Whole-cell proteome of Streptococcus pneumoniae D39 carrying an empty p169 plasmid (rows 1–437 of 1313)

Streptococcus pneumoniae strain D39, a serotype 2 laboratory strain, carried the empty shuttle plasmid p169 as a control for gene-overexpression strains. Whole cells were lysed in urea and digested with trypsin. The peptides were measured without any modification-specific enrichment, giving the background proteome against which crotonylated peptides were compared.

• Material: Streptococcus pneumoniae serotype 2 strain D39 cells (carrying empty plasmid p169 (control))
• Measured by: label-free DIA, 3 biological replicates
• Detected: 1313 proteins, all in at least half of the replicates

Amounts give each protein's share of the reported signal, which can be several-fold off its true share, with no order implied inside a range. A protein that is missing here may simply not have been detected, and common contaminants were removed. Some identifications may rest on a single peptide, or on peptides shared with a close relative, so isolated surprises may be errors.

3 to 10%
gene,accession,protein name
gap,A0A0H2ZNS0,Glyceraldehyde-3-phosphate dehydrogenase
SPD_1590,A0A0H2ZNN3,"General stress protein 24, putative"

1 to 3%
gene,accession,description
dnaK,Q04LY0,Chaperone protein DnaK
eno,Q04KG2,Enolase
fba,A0A0H2ZNC5,"Fructose-1,6-bisphosphate aldolase, class II"
fusA,Q04MH7,Elongation factor G
ldh,Q04K99,L-lactate dehydrogenase
pgk,Q04LZ5,Phosphoglycerate kinase
pyk,A0A0H2ZQE0,Pyruvate kinase
rplL,Q04JZ4,Large ribosomal subunit protein bL12
rpsJ,Q04MN7,Small ribosomal subunit protein uS10
SPD_1402,A0A0H2ZMB7,Non-heme iron-containing ferritin
spxB,A0A0H2ZP58,Pyruvate oxidase
tuf,Q04N79,Elongation factor Tu

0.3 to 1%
symbol,accession,name
acpP,A0A0H2ZPN8,Acyl carrier protein
adhE,A0A0H2ZM56,Aldehyde-alcohol dehydrogenase
fabF,A0A0H2ZMK1,3-oxoacyl-[acyl-carrier-protein] synthase 2
frr,Q04KY0,Ribosome-recycling factor
ftsZ,A0A0H2ZNE0,Cell division protein FtsZ
galE-1,A0A0H2ZN75,UDP-glucose 4-epimerase
gpmA,Q04JB4,"2,3-bisphosphoglycerate-dependent phosphoglycerate mutase"
groEL,Q04IQ3,Chaperonin GroEL
hup,A0A0H2ZMW4,DNA-binding protein HU
nagA,A0A0H2ZNU1,N-acetylglucosamine-6-phosphate deacetylase
nagB,Q04JT5,Glucosamine-6-phosphate deaminase
pck,A0A0H2ZMW1,Choline kinase
pepN,A0A0H2ZN13,Aminopeptidase N
pgm,A0A0H2ZN08,Phosphoglucomutase/phosphomannomutase family protein
ply,Q04IN8,Pneumolysin
prsA,Q04KU8,Foldase protein PrsA
pspA,A0A0H2ZMX6,Pneumococcal surface protein A
ptsH,A0A0H2ZP52,Phosphocarrier protein HPr
rplA,Q04LP6,Large ribosomal subunit protein uL1
rplB,Q04MN3,Large ribosomal subunit protein uL2
rplC,Q04MN6,Large ribosomal subunit protein uL3
rplD,Q04MN5,Large ribosomal subunit protein uL4
rplE,Q04MM4,Large ribosomal subunit protein uL5
rplF,Q04MM1,Large ribosomal subunit protein uL6
rplJ,Q04JZ3,Large ribosomal subunit protein uL10
rplK,Q04LP7,Large ribosomal subunit protein uL11
rplM,A0A0H2ZMT8,50S ribosomal protein L13
rplN,Q04MM6,Large ribosomal subunit protein uL14
rplO,Q04ML7,Large ribosomal subunit protein uL15
rplP,Q04MM9,Large ribosomal subunit protein uL16
rplR,Q04MM0,Large ribosomal subunit protein uL18
rplS,Q04K32,Large ribosomal subunit protein bL19
rplU,Q04KI4,Large ribosomal subunit protein bL21
rplV,Q04MN1,Large ribosomal subunit protein uL22
rplW,Q04MN4,Large ribosomal subunit protein uL23
rplX,Q04MM5,Large ribosomal subunit protein uL24
rpoA,Q04ML1,DNA-directed RNA polymerase subunit alpha
rpsA,A0A0H2ZLT2,Ribosomal protein S1
rpsB,Q04HW3,Small ribosomal subunit protein uS2
rpsC,Q04MN0,Small ribosomal subunit protein uS3
rpsD,Q04MZ3,Small ribosomal subunit protein uS4
rpsE,Q04ML9,Small ribosomal subunit protein uS5
rpsF,Q04JK8,Small ribosomal subunit protein bS6
rpsG,Q04MH8,Small ribosomal subunit protein uS7
rpsH,Q04MM2,Small ribosomal subunit protein uS8
rpsI,Q04MF5,Small ribosomal subunit protein uS9
rpsM,Q04ML3,Small ribosomal subunit protein uS13
SPD_1525,A0A0H2ZN68,"ABC transporter, ATP-binding protein"
SPD_1588,A0A0H2ZMQ5,Alkaline shock response membrane anchor protein AmaP
SPD_1865,A0A0H2ZRI0,"Alcohol dehydrogenase, zinc-containing"
tig,Q04M73,Trigger factor
tpiA,Q04JH4,Triosephosphate isomerase
tsf,Q04HW4,Elongation factor Ts
yfiA,A0A0H2ZQJ5,Ribosomal subunit interface protein

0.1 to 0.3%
symbol,accession,name
accD,A0A0H2ZMQ2,Acetyl-coenzyme A carboxylase carboxyl transferase subunit beta
ackA,Q04IC8,Acetate kinase
agaS,A0A0H2ZMS8,Sugar isomerase domain protein AgaS
alaS,Q04JW5,Alanine--tRNA ligase
amiA,A0A0H2ZLE0,"Oligopeptide ABC transporter, oligopeptide-binding protein AmiA"
argS,Q04I94,Arginine--tRNA ligase
asnA,Q04IJ8,Aspartate--ammonia ligase
asnS,Q04JK7,Asparagine--tRNA ligase
atpA,Q04HT7,ATP synthase subunit alpha
atpD,Q04HT9,ATP synthase subunit beta
bta,A0A0H2ZQB3,Bacterocin transport accessory protein
ccpA,A0A0H2ZQ65,Catabolite control protein A
ciaR,A0A0H2ZLN7,DNA-binding response regulator CiaR
clpL,A0A0H2ZMB9,"ATP-dependent Clp protease, ATP-binding subunit"
cps2C,Q9ZII7,"Chain length determinant protein/polysaccharide export protein, MPA1 family protein"
cps2K,Q9ZIH8,UDP-glucose 6-dehydrogenase
cps2L,Q9ZIH6,Glucose-1-phosphate thymidylyltransferase
cps2M,Q9ZIH5,Cps2M
cps2N,Q04MA3,"dTDP-glucose 4,6-dehydratase"
cps2T,Q9ZII4,Cps2T
deoB,Q04L81,Phosphopentomutase
divIVA,A0A0H2ZM91,Cell division protein DivIVA
efp,Q04M43,Elongation factor P
fabD,A0A0H2ZQZ1,Malonyl CoA-acyl carrier protein transacylase
fabG,A0A0H2ZMC0,3-oxoacyl-(Acyl-carrier-protein) reductase
fabK,A0A0H2ZNM6,Trans-2-enoyl-ACP reductase II
fld,A0A0H2ZRE4,Flavodoxin
ftsA,A0A0H2ZPT5,Cell division protein FtsA
ftsH,A0A0H2ZMA2,ATP-dependent zinc metalloprotease FtsH
galU,A0A0H2ZMV4,UTP--glucose-1-phosphate uridylyltransferase
gdhA,A0A0H2ZR49,Glutamate dehydrogenase
glmM,Q04JI8,Phosphoglucosamine mutase
glmU,Q04KU2,Bifunctional protein GlmU
glnA,A0A0H2ZNI4,"Glutamine synthetase, type I"
glyA,Q04KR0,Serine hydroxymethyltransferase
gnd,A0A0H2ZLA5,"6-phosphogluconate dehydrogenase, decarboxylating"
gpsA,Q04I82,Glycerol-3-phosphate dehydrogenase [NAD(P)+]
grpE,Q04LY1,Protein GrpE
guaA,Q04JQ8,GMP synthase [glutamine-hydrolyzing]
guaB,A0A0H2ZNT2,Inosine-5'-monophosphate dehydrogenase
infB,Q04LW0,Translation initiation factor IF-2
lctO,A0A0H2ZRA5,Lactate oxidase
lemA,A0A0H2ZNX9,LemA protein
lepA,Q04KB7,Elongation factor 4
licC,A0A0H2ZN66,CTP:phosphocholine cytidylyltransferase
lys1,A0A0H2ZP94,Saccharopine dehydrogenase
lysS,Q04LI2,Lysine--tRNA ligase
malX,A0A0H2ZQ87,"Maltose/maltodextrin ABC transporter, maltose/maltodextrin-binding protein"
manL,A0A0H2ZLY8,"PTS system, mannose-specific IIAB components"
metG,A0A0H2ZN97,Methionine--tRNA ligase
metK,Q04LE0,S-adenosylmethionine synthase
mltG,A0A0H2ZLQ1,Endolytic murein transglycosylase
nox,A0A0H2ZPB4,NADH oxidase
nrdE,A0A0H2ZNG8,Ribonucleoside-diphosphate reductase
nrdF,A0A0H2ZQ78,Ribonucleoside-diphosphate reductase subunit beta
penA,A0A0H2ZQ75,Penicillin-binding protein 2B
pepC,A0A0H2ZR44,Aminopeptidase C
pepO,A0A0H2ZQ35,Endopeptidase O
pepV,A0A0H2ZMN4,Dipeptidase PepV
pfkA,Q04L24,ATP-dependent 6-phosphofructokinase
pflB,A0A0H2ZQE4,Formate acetyltransferase
pgi,Q04IA2,Glucose-6-phosphate isomerase
ppaC,Q04JL5,Probable manganese-dependent inorganic pyrophosphatase
proS,Q04MI4,Proline--tRNA ligase
prs2,A0A0H2ZRD4,Ribose-phosphate pyrophosphokinase
ptsI,A0A0H2ZMY1,Phosphoenolpyruvate-protein phosphotransferase
purA,Q04N48,Adenylosuccinate synthetase
pyrDa,A0A0H2ZP32,Dihydroorotate dehydrogenase
ribF,A0A0H2ZRN9,Riboflavin biosynthesis protein
rplQ,Q04ML0,Large ribosomal subunit protein bL17
rplT,Q04KW7,Large ribosomal subunit protein bL20
rpmA,Q04KI2,Large ribosomal subunit protein bL27
rpmD,Q04ML8,Large ribosomal subunit protein uL30
rpmE2,Q04K26,Large ribosomal subunit protein bL31B
rpoB,Q04IK6,DNA-directed RNA polymerase subunit beta
rpoC,Q04IK7,DNA-directed RNA polymerase subunit beta'
rpsK,Q04ML2,Small ribosomal subunit protein uS11
rpsN,Q04MM3,Small ribosomal subunit protein uS14
rpsO,Q04JE2,Small ribosomal subunit protein uS15
rpsP,Q04LD0,Small ribosomal subunit protein bS16
rpsR,Q04JL0,Small ribosomal subunit protein bS18
rpsS,Q04MN2,Small ribosomal subunit protein uS19
rpsT,Q04L74,Small ribosomal subunit protein bS20
secA,Q04J70,Protein translocase subunit SecA
sodA,A0A0H2ZLU4,Superoxide dismutase
SPD_0066,A0A0H2ZMS0,"PTS system, IIB component"
SPD_0067,A0A0H2ZLL4,"PTS system, IIC component"
SPD_0150,A0A0H2ZR50,"ABC transporter, substrate-binding protein"
SPD_0160,A0A0H2ZML8,"NrdI protein, putative"
SPD_0180,Q04MP9,UPF0297 protein SPD_0180
SPD_0262,A0A0H2ZQN6,"PTS system, mannose/fructose/sorbose family protein, IID component"
SPD_0265,A0A0H2ZPZ1,"Alcohol dehydrogenase, zinc-containing"
SPD_0403,A0A0H2ZQS9,DhaL domain-containing protein
SPD_0410,A0A0H2ZN01,Uncharacterized protein
SPD_0541,A0A0H2ZR18,Nitroreductase family protein
SPD_0582,A0A0H2ZMX2,DUF3042 domain-containing protein
SPD_0593,A0A0H2ZQ39,Elongation factor Tu family protein
SPD_0739,A0A0H2ZR79,Probable membrane lipoprotein TmpC
SPD_0783,A0A0H2ZLC9,"Type I restriction-modification system, S subunit, putative"
SPD_0867,A0A0H2ZMH1,O-methyltransferase
SPD_0913,A0A0H2ZPS2,Extracellular protein
SPD_0915,A0A0H2ZRN8,"Iron-compound ABC transporter, iron compound-binding protein"
SPD_1320,A0A0H2ZLY2,"Glycerol uptake facilitator protein, putative"
SPD_1367,A0A0H2ZLJ0,"Cof family protein/peptidyl-prolyl cis-trans isomerase, cyclophilin type"
SPD_1409,A0A0H2ZMS4,"Sugar ABC transporter, ATP-binding protein"
SPD_1415,A0A0H2ZMK9,"Oxidoreductase, pyridine nucleotide-disulfide, class I"
SPD_1591,A0A0H2ZMH3,CsbD-like domain-containing protein
SPD_1664,A0A0H2ZRL6,"PTS system, trehalose-specific IIABC components"
SPD_1984,A0A0H2ZQC2,Hypersensitive-induced reaction protein 4
SPD_2068,A0A0H2ZQD7,Serine protease
sufB,A0A0H2ZM29,FeS assembly protein SufB
sufC,A0A0H2ZRV3,FeS assembly ATPase SufC
sufD,A0A0H2ZMP6,FeS assembly protein SufD
tarI,Q04K52,Ribitol-5-phosphate cytidylyltransferase
tkt,A0A0H2ZLU9,Transketolase
tpx,Q04JB8,Thiol peroxidase
trx,A0A0H2ZQR8,Thioredoxin
tyrS,Q04I74,Tyrosine--tRNA ligase
upp,A0A0H2ZM67,Uracil phosphoribosyltransferase

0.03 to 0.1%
gene,protein id,protein
aatB,A0A0H2ZLG0,"Amino acid ABC transporter, amino acid-binding protein"
accA,Q04M48,Acetyl-coenzyme A carboxylase carboxyl transferase subunit alpha
accC,A0A0H2ZNI3,"Acetyl-CoA carboxylase, biotin carboxylase"
adcA,A0A0H2ZNU5,"Zinc ABC transporter, zinc-binding lipoprotein"
adk,Q04ML5,Adenylate kinase
aliA,A0A0H2ZNQ3,"Oligopeptide ABC transporter, oligopeptide-binding protein AliA"
amiC,A0A0H2ZRM1,"Oligopeptide ABC transporter, permease protein AmiC"
amiD,A0A0H2ZPJ1,"Oligopeptide ABC transporter, permease protein AmiD"
amiE,A0A0H2ZMH2,"Oligopeptide ABC transporter, ATP-binding protein AmiE"
amiF,A0A0H2ZQ26,"Oligopeptide ABC transporter, ATP-binding protein AmiF"
apt,Q04JH1,Adenine phosphoribosyltransferase
araT,A0A0H2ZP06,Aminotransferase
arcB,Q04I25,Ornithine carbamoyltransferase
aroA,Q04JX6,3-phosphoshikimate 1-carboxyvinyltransferase
aroD,Q04JX0,3-dehydroquinate dehydratase
asd,A0A0H2ZNR4,Aspartate-semialdehyde dehydrogenase
aspC,A0A0H2ZNI6,Aminotransferase
aspS,Q04I59,Aspartate--tRNA ligase
atpC,Q04N64,ATP synthase epsilon chain
atpE,Q04HT3,ATP synthase subunit c
atpG,Q04HT8,ATP synthase gamma chain
bgaC,A0A0H2ZQE5,Beta-galactosidase 3
blpR,A0A0H2ZLB7,Response regulator BlpR
cad,A0A0H2ZRA0,Lysine decarboxylase
capD,A0A0H2ZRZ4,Capsular polysaccharide biosynthesis protein
carB,Q04K48,Carbamoyl phosphate synthase large chain
cbf1,A0A0H2ZNW3,Cmp-binding-factor 1
clpE,A0A0H2ZNG6,ATP-dependent Clp protease ATP-binding subunit ClpE
clpP,Q04LF4,ATP-dependent Clp protease proteolytic subunit
clpX,Q04JH9,ATP-dependent Clp protease ATP-binding subunit ClpX
coaB,A0A0H2ZPA4,Phosphopantothenate--cysteine ligase
codY,Q04JG7,Global transcriptional regulator CodY
cps2D,Q9ZII6,Tyrosine-protein kinase CpsD
cps2F,A0A0H2ZPF7,"Glycosyl transferase, group 2 family protein"
cps2G,A0A0H2ZQD3,"Glycosyl transferase, group 1 family protein"
cps2I,Q9ZII0,Cps2I
cshB,A0A0H2ZPR8,DEAD-box ATP-dependent RNA helicase CshB
cysK,A0A0H2ZPN1,Cysteine synthase
cysS,A0A0H2ZQD1,Cysteine--tRNA ligase
dapB,Q04JJ1,4-hydroxy-tetrahydrodipicolinate reductase
dapH,Q04I77,"2,3,4,5-tetrahydropyridine-2,6-dicarboxylate N-acetyltransferase"
ddl,Q04J98,D-alanine--D-alanine ligase
def,Q04JP7,Peptide deformylase
deoC,Q04L69,Deoxyribose-phosphate aldolase
deoD,Q04L76,Purine nucleoside phosphorylase DeoD-type
der,Q04J64,GTPase Der
dexB,A0A0H2ZQ08,"Glucan 1,6-alpha-glucosidase"
dltC,Q04HZ9,D-alanyl carrier protein
dnaJ,A0A0H2ZPF6,Chaperone protein DnaJ
dnaN,A0A0H2ZR23,DNA polymerase III subunit beta
eep,A0A0H2ZMH0,Zinc metalloprotease
egtUA,A0A0H2ZLL3,Probable ergothioneine transport ATP-binding protein EgtUA
engB,Q04JI0,Probable GTP-binding protein EngB
era,Q04KV9,GTPase Era
ezrA,Q04L94,Septation ring formation regulator EzrA
fabZ,Q04M51,3-hydroxyacyl-[acyl-carrier-protein] dehydratase FabZ
ffh,A0A0H2ZM11,Signal recognition particle protein
ftsE,A0A0H2ZM82,Cell division ATP-binding protein FtsE
ftsX,Q04LE4,Cell division protein FtsX
ftsY,A0A0H2ZPS0,Signal recognition particle receptor FtsY
galM,A0A0H2ZRU4,Aldose 1-epimerase
gapN,A0A0H2ZNN4,"Glyceraldehyde-3-phosphate dehydrogenase, NADP-dependent"
gatA,Q04M41,Glutamyl-tRNA(Gln) amidotransferase subunit A
gatB,Q04M42,Aspartyl/glutamyl-tRNA(Asn/Gln) amidotransferase subunit B
gki,A0A0H2ZPW6,Glucokinase
glmS,A0A0H2ZP45,Glutamine--fructose-6-phosphate aminotransferase [isomerizing]
gltX,Q04IA3,Glutamate--tRNA ligase
glyQ,Q04JM7,Glycine--tRNA ligase alpha subunit
glyS,Q04JM8,Glycine--tRNA ligase beta subunit
gor,A0A0H2ZQK4,Glutathione-disulfide reductase
gpsB,Q04M95,Cell cycle protein GpsB
greA,Q04HS9,Transcription elongation factor GreA
groES,Q04IQ2,Co-chaperonin GroES
gyrB,A0A0H2ZP21,DNA gyrase subunit B
hisS,Q04I50,Histidine--tRNA ligase
hom,A0A0H2ZNU7,Homoserine dehydrogenase
hprK,Q04JT7,HPr kinase/phosphorylase
hpt,A0A0H2ZP27,Hypoxanthine phosphoribosyltransferase
hslO,Q04HY8,33 kDa chaperonin
ileS,Q04JB0,Isoleucine--tRNA ligase
ilvD,Q04I44,Dihydroxy-acid dehydratase
infA,Q04ML4,Translation initiation factor IF-1
infC,Q04KW9,Translation initiation factor IF-3
kphB,A0A0H2ZPS7,RNA-binding protein KhpB
lacD,A0A0H2ZP48,"Tagatose 1,6-diphosphate aldolase"
lacR2,A0A0H2ZPE4,Lactose phosphotransferase system repressor
lepB,A0A0H2ZLR8,Signal peptidase I
leuS,Q04MJ2,Leucine--tRNA ligase
licD2,A0A0H2ZMN9,Phosphotransferase LicD2
livJ,A0A0H2ZLW7,"Branched-chain amino acid ABC transporter, amino acid-binding protein"
luxS,Q04MC2,S-ribosylhomocysteine lyase
lysA,A0A0H2ZPJ5,Diaminopimelate decarboxylase
lytA,A0A0H2ZPA7,Autolysin/N-acetylmuramoyl-L-alanine amidase
malP,A0A0H2ZN54,"Alpha-1,4 glucan phosphorylase"
manA,A0A0H2ZPC2,"Mannose-6-phosphate isomerase, class I"
manM,A0A0H2ZNJ8,"PTS system, mannose-specific IIC component"
map,A0A0H2ZPK7,Methionine aminopeptidase
metN,A0A0H2ZNA0,Methionine import ATP-binding protein MetN
mnmA,Q04MV1,tRNA-specific 2-thiouridylase MnmA
msrAB1,A0A0H2ZP44,Peptide methionine sulfoxide reductase msrA/msrB 1
murA1,A0A0H2ZNL3,UDP-N-acetylglucosamine 1-carboxyvinyltransferase
murC,Q04HS5,UDP-N-acetylmuramate--L-alanine ligase
murD,Q04LK1,UDP-N-acetylmuramoylalanine--D-glutamate ligase
nadE,Q04JT1,NH(3)-dependent NAD(+) synthetase
nusA,A0A0H2ZL13,Transcription termination/antitermination protein NusA
nusG,A0A0H2ZN77,Transcription termination/antitermination protein NusG
obg,Q04KK7,GTPase Obg
parE,A0A0H2ZNP3,DNA topoisomerase 4 subunit B
pbp1A,A0A0H2ZPH2,Penicillin-binding protein 1A
pcp,Q04L55,Pyrrolidone-carboxylate peptidase
pdxS,Q04JN5,Pyridoxal 5'-phosphate synthase subunit PdxS
pepA,A0A0H2ZP50,Glutamyl aminopeptidase PepA
pepQ,A0A0H2ZNZ1,Proline dipeptidase PepQ
pepS,A0A0H2ZQA9,Aminopeptidase PepS
pepT,Q04KS5,Peptidase T
pheS,Q04LU1,Phenylalanine--tRNA ligase alpha subunit
pheT,A0A0H2ZRI4,Phenylalanine--tRNA ligase beta subunit
phpP,Q04J42,Protein phosphatase PhpP
pncB,A0A0H2ZM51,Nicotinate phosphoribosyltransferase
pnp,Q04LT4,Polyribonucleotide nucleotidyltransferase
ppc,Q04KL8,Phosphoenolpyruvate carboxylase
prfA,Q04KR4,Peptide chain release factor 1
prfC,Q04M39,Peptide chain release factor 3
proA,Q04KZ2,Gamma-glutamyl phosphate reductase
pstB,A0A0H2ZNE6,Phosphate import ATP-binding protein PstB
pta,A0A0H2ZPD3,Phosphate acetyltransferase
purB,A0A0H2ZQC4,Adenylosuccinate lyase
purR,A0A0H2ZLC6,Pur operon repressor PurR
pyrB,Q04K46,Aspartate carbamoyltransferase catalytic subunit
pyrC,A0A0H2ZM00,Dihydroorotase
pyrDb,A0A0H2ZRF9,Dihydroorotate dehydrogenase
pyrG,A0A0H2ZM98,CTP synthase
pyrH,Q04KY1,Uridylate kinase
pyrK,A0A0H2ZMC4,"Dihydroorotate dehydrogenase B (NAD(+)), electron transfer subunit"
pyrR,Q04K45,Bifunctional protein PyrR
recA,Q04IM6,Protein RecA
recG,A0A0H2ZP34,ATP-dependent DNA helicase RecG
rex,Q04KJ6,Redox-sensing transcriptional repressor Rex
rexB,Q04KF9,ATP-dependent helicase/deoxyribonuclease subunit B
rimM,Q04LC6,Ribosome maturation factor RimM
rluB,A0A0H2ZM97,Pseudouridine synthase
rnj,A0A0H2ZNV7,Ribonuclease J
rny,Q04J36,Ribonuclease Y
rplI,Q04HX2,Large ribosomal subunit protein bL9
rpmB,Q04M37,Large ribosomal subunit protein bL28
rpmC,Q04MM8,Large ribosomal subunit protein uL29
rpmG,Q04I36,Large ribosomal subunit protein bL33
rpoE,Q04LZ9,Probable DNA-directed RNA polymerase subunit delta
rpoY,Q04MU7,DNA-directed RNA polymerase subunit epsilon
rpsL,Q04MH9,Small ribosomal subunit protein uS12
rpsQ,Q04MM7,Small ribosomal subunit protein uS17
rpsU,Q04JT6,Small ribosomal subunit protein bS21
rsmA,Q04II4,Ribosomal RNA small subunit methyltransferase A
secE,A0A0H2ZQZ7,"Preprotein translocase, SecE subunit"
serS,Q04M63,Serine--tRNA ligase
SPD_0069,A0A0H2ZP76,"PTS system, IIA component"
SPD_0077,A0A0H2ZNB5,"Potassium uptake protein, Trk family protein"
SPD_0151,A0A0H2ZPC6,Lipoprotein
SPD_0173,A0A0H2ZQ27,MccC family protein
SPD_0177,A0A0H2ZP73,Peptidase M24 family protein
SPD_0186,A0A0H2ZMA6,Competence-induced protein Ccs4
SPD_0222,A0A0H2ZPG4,Phosphoglycerate mutase family protein
SPD_0249,A0A0H2ZLN3,Luciferase-like domain-containing protein
SPD_0310,Q04MC1,UPF0371 protein SPD_0310
SPD_0335,A0A0H2ZM17,Cell wall surface anchor family protein
SPD_0373,A0A0H2ZNM1,Alkyl hydroperoxide reductase AhpD
SPD_0377,A0A0H2ZN74,Aspartokinase
SPD_0378,A0A0H2ZQ93,Enoyl-CoA hydratase/isomerase family protein
SPD_0394,A0A0H2ZNA2,"General stress protein, Gls24 family protein"
SPD_0402,A0A0H2ZN02,Alkaline-shock protein
SPD_0412,A0A0H2ZNS9,"Amino acid ABC transporter, amino acid-binding protein/permease protein"
SPD_0463,A0A0H2ZNA6,"Hit-like protein involved in cell-cycle regulation, putative"
SPD_0547,A0A0H2ZNC3,Uncharacterized protein
SPD_0554,A0A0H2ZNT7,"ABC transporter, ATP-binding protein"
SPD_0646,A0A0H2ZPL7,DegV family protein
SPD_0672,A0A0H2ZR80,Peptidyl-prolyl cis-trans isomerase
SPD_0680,A0A0H2ZMP4,ATP-cone domain-containing protein
SPD_0686,A0A0H2ZLT7,"Efflux transporter, RND family protein, MFP subunit"
SPD_0688,A0A0H2ZQW6,"Efflux ABC transporter, permease protein"
SPD_0704,A0A0H2ZPN6,"Peptidase, U32 family protein"
SPD_0718,A0A0H2ZMN3,Uncharacterized protein
SPD_0726,A0A0H2ZMH6,Purine nucleoside phosphorylase
SPD_0740,A0A0H2ZMV7,"Sugar ABC transporter, ATP-binding protein"
SPD_0773,A0A0H2ZN94,"PTS system, fructose specific IIABC components"
SPD_0782,A0A0H2ZMF0,"Type I restriction-modification system, M subunit, putative"
SPD_0978,A0A0H2ZLI7,Cysteine desulfurase
SPD_0990,A0A0H2ZMG0,Ribosomal processing cysteine protease Prp
SPD_1019,A0A0H2ZLM5,Ribosome biogenesis GTPase A
SPD_1098,A0A0H2ZPN9,"Amino acid ABC transporter, amino acid-binding protein/permease protein"
SPD_1099,A0A0H2ZPL5,"Amino acid ABC transporter, ATP-binding protein"
SPD_1126,A0A0H2ZPK4,"Alcohol dehydrogenase, zinc-containing"
SPD_1136,A0A0H2ZQ69,ACR
SPD_1146,A0A0H2ZR06,Cof family protein
SPD_1153,A0A0H2ZNP2,DHH subfamily 1 protein
SPD_1166,A0A0H2ZMT6,Glycosyl hydrolase family 32 N-terminal domain-containing protein
SPD_1168,A0A0H2ZM90,"Oligopeptide ABC transporter, pemease protein"
SPD_1190,A0A0H2ZLS2,Atz/Trz family protein
SPD_1197,A0A0H2ZNC6,Prephenate dehydratase
SPD_1206,Q04JX5,UPF0342 protein SPD_1206
SPD_1217,A0A0H2ZLY4,UDP-N-acetylenolpyruvoylglucosamine reductase
SPD_1227,A0A0H2ZMB2,Phosphate-specific transport system accessory protein PhoU
SPD_1232,A0A0H2ZRH2,"Phosphate ABC transporter, phosphate-binding protein, putative"
SPD_1238,A0A0H2ZP43,"Hydrolase, haloacid dehalogenase-like family protein"
SPD_1241,A0A0H2ZQC9,Exported hydrophilic protein
SPD_1242,A0A0H2ZLW8,Methyl-accepting chemotaxis family domain protein
SPD_1301,A0A0H2ZP54,NADPH-dependent FMN reductase
SPD_1302,A0A0H2ZQ70,"Oxidoreductase, putative"
SPD_1308,A0A0H2ZN56,"Oxidoreductase, aldo/keto reductase family protein"
SPD_1333,A0A0H2ZL92,3-carboxymuconate cyclase
SPD_1347,A0A0H2ZQ52,"Acetyltransferase, GNAT family protein"
SPD_1380,A0A0H2ZR55,Cell shape-determining protein
SPD_1389,A0A0H2ZLK3,Uncharacterized protein
SPD_1391,A0A0H2ZR21,"YbbR-like lipoprotein, putative"
SPD_1397,A0A0H2ZPH1,Endoribonuclease L-PSP
SPD_1487,A0A0H2ZPE9,"Phosphosugar-binding transcriptional regulator, putative"
SPD_1510,A0A0H2ZNQ6,Phospho-2-dehydro-3-deoxyheptonate aldolase
SPD_1511,A0A0H2ZQ82,Phospho-2-dehydro-3-deoxyheptonate aldolase
SPD_1524,A0A0H2ZQS8,"Transcriptional regulator, GntR family protein"
SPD_1528,A0A0H2ZP37,"ABC transporter, ATP-binding protein"
SPD_1569,A0A0H2ZMJ8,Aquaporin
SPD_1576,A0A0H2ZMD0,DUF3013 domain-containing protein
SPD_1619,A0A0H2ZN23,"Capsular polysaccharide biosynthesis protein, putative"
SPD_1660,A0A0H2ZMR5,Non-canonical purine NTP pyrophosphatase
SPD_1713,A0A0H2ZLZ0,tRNA-binding domain-containing protein
SPD_1725,Q04IN9,Probable transcriptional regulatory protein SPD_1725
SPD_1727,A0A0H2ZPU1,Uncharacterized protein
SPD_1728,A0A0H2ZMJ2,Uncharacterized protein
SPD_1729,A0A0H2ZND7,DUF4231 domain-containing protein
SPD_1743,A0A0H2ZNN7,tRNA threonylcarbamoyladenosine biosynthesis protein TsaE
SPD_1765,A0A0H2ZNY4,endopeptidase La
SPD_1791,A0A0H2ZPC0,"Aminotransferase, class I"
SPD_1793,A0A0H2ZLK6,Universal stress protein
SPD_1922,Q04I78,N-acetyldiaminopimelate deacetylase
SPD_1928,A0A0H2ZMP5,Uncharacterized protein
SPD_2016,A0A0H2ZPX5,tRNA-dihydrouridine synthase
SPD_2022,A0A0H2ZP24,"ATP-dependent Clp protease, ATP-binding subunit"
SPD_2057,A0A0H2ZME2,"ABC transporter, ATP-binding protein"
stkP,Q04J43,Serine/threonine-protein kinase StkP
tehB,A0A0H2ZMT7,Tellurite resistance protein TehB
tgt,Q04IB3,Queuine tRNA-ribosyltransferase
thrC,A0A0H2ZQQ0,Threonine synthase
thrS,Q04JD7,Threonine--tRNA ligase
thyA,Q04LL8,Thymidylate synthase
trhO,Q04MY5,tRNA uridine(34) hydroxylase
trmFO,Q04KY2,Methylenetetrahydrofolate--tRNA-(uracil-5-)-methyltransferase TrmFO
trxB,A0A0H2ZQI7,Thioredoxin reductase
valS,A0A0H2ZN81,Valine--tRNA ligase
walR,A0A0H2ZN37,Transcriptional regulatory protein WalR
xth,A0A0H2ZMW7,Exodeoxyribonuclease III
ychF,A0A0H2ZP25,Ribosome-binding ATPase YchF

Values are each protein's share of total signal, not absolute amounts. A putative general stress protein (5.1%) heads the list, followed by glycolytic enzymes (glyceraldehyde-3-phosphate dehydrogenase, phosphoglycerate kinase, enolase, pyruvate kinase, lactate dehydrogenase), elongation factors Tu and G and many ribosomal proteins, as expected for a fermentative streptococcus. The pneumococcal virulence-associated proteins pyruvate oxidase SpxB and surface protein PspA are also among the most abundant.